Title: BCL7C, B-cell CLL/lymphoma 7 protein family member C in Homo sapiens (entries 1 to 164 of 329)

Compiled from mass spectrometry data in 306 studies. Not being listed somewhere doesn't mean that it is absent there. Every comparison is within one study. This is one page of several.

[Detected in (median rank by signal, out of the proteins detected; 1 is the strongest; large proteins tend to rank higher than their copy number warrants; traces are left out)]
- HCT-15 cells  rank 1400 of 5900 (2 studies, 480 to 2300)
- VL-17A cells  rank 1400 of 6100 (1 study)
- KM12C cells  rank 1800 of 6800 (1 study)
- hematopoietic stem cells  rank 1300 of 3500 (1 study)
- KM12SM cells  rank 1800 of 6700 (1 study)
- Flp-In T-REx 293 cells  rank 2100 of 8300 (1 study)
- A375 cells  rank 2100 of 8000 (5 studies, 1100 to 4400)
- leukemic stem/progenitor cells  rank 2100 of 7800 (1 study)
- mobilized peripheral blood CD34+ cells  rank 2200 of 8300 (1 study)
- LP-1 cells  rank 2200 of 8100 (1 study)
- AML cells  rank 1800 of 5400 (2 studies, 1600 to 2000)
- T cells  rank 1700 of 5100 (3 studies, 1300 to 2200)
- A375R cells  rank 1900 of 5600 (1 study)
- iPSC-derived midbrain progenitor cells  rank 2100 of 6700 (1 study)
- MCF10A cells  rank 2300 of 7200 (3 studies, 1400 to 5400)
- CD8+ CAR-T cells  rank 2200 of 6400 (1 study)
- skin tumor  rank 2300 of 6500 (1 study)
- HL-60 cells  rank 1900 of 4600 (2 studies, 1200 to 2600)
- neural stem cells  rank 2600 of 8400 (2 studies, 1800 to 3400)
- OPM-2 cells  rank 2600 of 8100 (1 study)
- brain organoids (Homo sapiens with Oropouche virus)  rank 2100 of 5200 (1 study)
- CD4+ T cells  rank 2600 of 7700 (2 studies, 2400 to 2900)
- articular chondrocytes  rank 2600 of 7200 (1 study)
- iPSC-derived cardiomyocytes  rank 2400 of 6400 (4 studies, 1200 to 3400)
- SNU-387 cells  rank 2500 of 6300 (2 studies, 1500 to 3400)
- peripheral blood AML blasts  rank 2300 of 5500 (1 study)
- monocyte-derived macrophages  rank 2500 of 6300 (2 studies, 1900 to 3200)
- prostate cancer cells  rank 3200 of 9600 (1 study)
- THP-1 macrophages  rank 2400 of 5500 (2 studies, 2400 to 2500)
- HEL cells  rank 2400 of 5500 (1 study)
- 22Rv1 cells  rank 2600 of 6000 (3 studies, 2600 to 3700)
- HepG2 cells  rank 3000 of 7900 (8 studies, middle half 2500 to 3800)
- Huh7 cells  rank 2900 of 7400 (5 studies, 1900 to 6400)
- HAP1 cells  rank 3200 of 8600 (3 studies, 1800 to 4500)
- H441 cells  rank 3000 of 7600 (3 studies, 1700 to 3400)
- blood neutrophils  rank 2200 of 4200 (4 studies, 1600 to 2600)
- imBMEP-A cells  rank 2000 of 3500 (1 study)
- kidney organoids  rank 2100 of 3800 (2 studies, 1400 to 2900)
- OCI cells  rank 1900 of 2900 (1 study)
- AC16 cells  rank 2800 of 6500 (2 studies, 2300 to 3300)
- skin  rank 2400 of 4700 (1 study)
- EGI-1 cells  rank 2700 of 5800 (1 study)
- BT-474 cells  rank 2800 of 6100 (3 studies, 2700 to 4700)
- iPSC-derived midbrain dopaminergic neurons  rank 3000 of 6800 (2 studies, 2100 to 3800)
- MEG-01 cells  rank 3100 of 7400 (1 study)
- aortic smooth muscle cells  rank 2600 of 5300 (1 study)
- KURAMOCHI cells  rank 2600 of 5100 (1 study)
- hESC-derived organoids  rank 3100 of 7200 (1 study)
- neural progenitor cells  rank 3000 of 6500 (2 studies, 2500 to 3500)
- memory T cells  rank 2700 of 5500 (1 study)
- Hs 578T cells  rank 2700 of 5500 (1 study)
- MOLM-13 cells  rank 3000 of 6600 (2 studies, 1500 to 4600)
- naive T cells  rank 2800 of 5400 (1 study)
- THP-1 cells  rank 2900 of 6100 (4 studies, 1100 to 3900)
- KYSE-270 cells  rank 3400 of 8300 (1 study)
- AML blasts  rank 2700 of 5000 (1 study)
- pelvis  rank 2800 of 5400 (1 study)
- melanoma cells  rank 3000 of 6100 (2 studies, 2800 to 3100)
- 1BR3-hTERT cells  rank 3300 of 7400 (1 study)
- peripheral blood leukemia cells  rank 2900 of 5500 (1 study)
- neurons  rank 3000 of 5800 (1 study)
- MDA-MB-231 cells  rank 3400 of 7500 (6 studies, 1600 to 5300)
- MD55A3 cells  rank 3500 of 7700 (1 study)
- CD34+ bone marrow cells  rank 2600 of 4100 (1 study)
- OVSAHO cells  rank 2800 of 5000 (1 study)
- K562 cells  rank 3400 of 7200 (10 studies, middle half 2400 to 3900)
- MV4-11 cells  rank 2700 of 4300 (3 studies, 1500 to 5000)
- ovarian tumor  rank 3700 of 8100 (2 studies, 2600 to 4900)
- OCI-AML3 cells  rank 2700 of 4300 (1 study)
- SK-MEL-28 cells  rank 4300 of 11000 (1 study)
- ERα-CALUX cells  rank 2900 of 4700 (1 study)
- intermediate monocytes  rank 2700 of 4100 (1 study)
- EA.hy926 cells  rank 3700 of 7900 (2 studies, 3300 to 4200)
- BT-549 cells  rank 2900 of 4800 (1 study)
- peripheral blood leukocytes  rank 2700 of 4100 (1 study)
- SW480 cells  rank 3400 of 6700 (4 studies, 2200 to 6200)
- MCF-7 cells  rank 3600 of 7200 (9 studies, middle half 2500 to 3800)
- stem cell-derived islets  rank 2900 of 4700 (1 study)
- medulloblastoma tumor  rank 3900 of 8300 (1 study)
- DLD-1 cells  rank 4000 of 8900 (3 studies, 3200 to 4200)
- double-positive cells  rank 3200 of 5800 (1 study)
- kidney endothelial cells  rank 3900 of 8500 (1 study)
- T47D cells  rank 3100 of 5300 (2 studies, 3000 to 3200)
- cerebral organoids  rank 3500 of 6800 (3 studies, 2100 to 4700)
- embryoid bodies  rank 4100 of 9000 (1 study)
- LNCaP cells  rank 3800 of 7700 (2 studies, 2400 to 5100)
- iPSC-derived astrocytes  rank 3600 of 6800 (2 studies, 3100 to 4000)
- lung endothelial cells  rank 4000 of 8500 (1 study)
- vertebra  rank 3300 of 5700 (1 study)
- HEK293 cells  rank 3800 of 7700 (16 studies, middle half 2800 to 4400)
- acute myeloid leukemia cells  rank 2800 of 4300 (1 study)
- medulloblastoma  rank 3800 of 7700 (2 studies, 3800 to 3900)
- iPSC-derived macrophages  rank 4200 of 9100 (1 study)
- liver endothelial cells  rank 4000 of 8400 (1 study)
- pluripotent stem cells  rank 3300 of 5600 (1 study)
- brain endothelial cells  rank 4100 of 8500 (1 study)
- HUVEC  rank 4100 of 8900 (2 studies, 3500 to 4800)
- aortic endothelial cells  rank 4100 of 8600 (1 study)
- PC-3 cells  rank 3900 of 7900 (2 studies, 3000 to 4800)
- SW620 cells  rank 3600 of 6800 (3 studies, 1500 to 4700)
- iPSC-derived cardiomyocyte differentiation culture  rank 3000 of 4400 (1 study)
- Jurkat cells  rank 3700 of 6700 (6 studies, 1100 to 5800)
- pancreas  rank 3600 of 6200 (1 study)
- SCC13 cells  rank 3000 of 4400 (1 study)
- MelJuSo cells  rank 3700 of 6700 (1 study)
- skull  rank 3300 of 5100 (1 study)
- AGS cells  rank 3700 of 6400 (2 studies, 3300 to 4100)
- peripheral blood mononuclear cells  rank 3600 of 5900 (1 study)
- Burkitt lymphoma tumor  rank 3200 of 4900 (1 study)
- colon organoids  rank 4000 of 7500 (1 study)
- CD4+ CAR-T cells  rank 3300 of 5100 (1 study)
- U2OS cells  rank 3900 of 7000 (6 studies, 2400 to 6300)
- HCT116 cells  rank 3900 of 7200 (11 studies, middle half 3300 to 4300)
- fibroblasts (Homo sapiens with Murine respirovirus)  rank 4000 of 7300 (1 study)
- breast tumor  rank 3500 of 5800 (2 studies, 2800 to 4300)
- HEK293T cells  rank 4100 of 7700 (8 studies, middle half 2500 to 4600)
- T-REx-293 cells  rank 4400 of 8900 (1 study)
- TT cells  rank 4200 of 8100 (1 study)
- fibroblasts  rank 4000 of 7300 (3 studies, 2900 to 4400)
- iPSC-derived retinal pigment epithelium  rank 4100 of 7600 (1 study)
- MM.1S cells  rank 3700 of 6100 (2 studies, 2800 to 4500)
- induced pluripotent stem cells  rank 4200 of 7800 (7 studies, 3300 to 4800)
- SU.86.86 cells  rank 4200 of 7900 (1 study)
- PEO1 cells  rank 3800 of 6300 (1 study)
- skin fibroblasts  rank 4100 of 7300 (2 studies, 3300 to 4900)
- colorectal tumor  rank 4800 of 10000 (1 study)
- endothelial colony forming cells  rank 4400 of 8300 (1 study)
- blood outgrowth endothelial cells  rank 4500 of 8300 (1 study)
- cardiac endothelial cells  rank 4500 of 8400 (1 study)
- jejunal mucosa  rank 3900 of 6400 (1 study)
- A673 cells  rank 3900 of 6300 (1 study)
- T24 cells  rank 4400 of 7700 (2 studies, 3700 to 5000)
- intestinal organoid monolayers (Homo sapiens with microbial community)  rank 3900 of 6300 (1 study)
- SW1463 cells  rank 4600 of 8600 (1 study)
- embryonic stem cells  rank 4800 of 9000 (3 studies, 4700 to 5100)
- HMy2.C1R cells  rank 4400 of 7700 (1 study)
- HT-29 cells  rank 4800 of 9100 (3 studies, 2700 to 6300)
- BE(2)-C cells  rank 4300 of 7400 (1 study)
- OVCAR-3 cells  rank 4300 of 7300 (1 study)
- MDA-MB-468 cells  rank 5300 of 11000 (1 study)
- giant cell tumor of bone cells  rank 4300 of 7000 (1 study)
- MIA PaCa-2 cells  rank 4200 of 6800 (3 studies, 2600 to 4800)
- metastatic pancreatic ductal adenocarcinoma tumor  rank 4300 of 7000 (1 study)
- BJ-5ta cells  rank 4100 of 6400 (1 study)
- HFFF-TERT fibroblasts (Homo sapiens with Human betaherpesvirus 5)  rank 4500 of 7800 (1 study)
- N/TERT-1 keratinocytes  rank 4300 of 6900 (1 study)
- SK-N-BE(2) cells  rank 4000 of 6000 (1 study)
- A549 cells  rank 5000 of 9300 (3 studies, 4400 to 5700)
- HEK293 Flp-In cells  rank 4800 of 8400 (1 study)
- SH-SY5Y cells  rank 4500 of 7500 (7 studies, 1800 to 6100)
- foreskin fibroblasts  rank 5000 of 9000 (1 study)
- iPSC-derived cardiac cells  rank 4400 of 6800 (1 study)
- gastric cancer cell lines  rank 4600 of 7500 (1 study)
- fibroblasts (Homo sapiens with Human betaherpesvirus 5)  rank 4400 of 6900 (1 study)
- jejunal enteroids  rank 4400 of 6700 (1 study)
- iPSC-derived neurons  rank 4900 of 8200 (2 studies, 4200 to 5600)
- HMC3 cells  rank 4900 of 8100 (2 studies, 4400 to 5400)
- PSN1 cells  rank 5100 of 8900 (1 study)
- lentoid bodies  rank 5100 of 8700 (1 study)
- patient-derived tumoroids  rank 4500 of 6600 (1 study)
- iPSC-derived endothelial cells  rank 4500 of 6700 (1 study)
- WM239A cells  rank 4700 of 7200 (1 study)
- OV231 cells  rank 4700 of 7200 (1 study)
- pericytes (Homo sapiens with Severe acute respiratory syndrome coronavirus 2)  rank 4500 of 6500 (1 study)